## Schizosaccharomyces pombe ubp2, Probable ubiquitin carboxyl-terminal hydrolase 2

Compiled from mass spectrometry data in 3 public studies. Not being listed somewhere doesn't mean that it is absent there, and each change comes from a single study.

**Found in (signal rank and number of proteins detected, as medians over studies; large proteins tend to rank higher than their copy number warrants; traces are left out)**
- cultured cells  #1100 of 2400 (2 studies, 970 to 1100)

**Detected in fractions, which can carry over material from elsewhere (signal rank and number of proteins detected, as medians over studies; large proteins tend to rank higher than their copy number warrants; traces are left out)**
- cultured cells, culture medium  #370 of 2800 (1 study)

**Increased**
- thiamine (3 h, slp1 repression) vs no thiamine (3 h) — fission yeast p41-nmt1:slp1 cells grown in EMM — 1.6× (n=4)
- thiamine (4 h, slp1 repression) vs 0 h — fission yeast p41-nmt1:slp1 cells grown in EMM — 1.7× (n=4)
- thiamine (5 h, slp1 repression) vs 0 h — fission yeast p41-nmt1:slp1 cells grown in EMM — 1.7× (n=4)
- thiamine (6 h, slp1 repression) vs 0 h — fission yeast p41-nmt1:slp1 cells grown in EMM — 1.7× (n=4)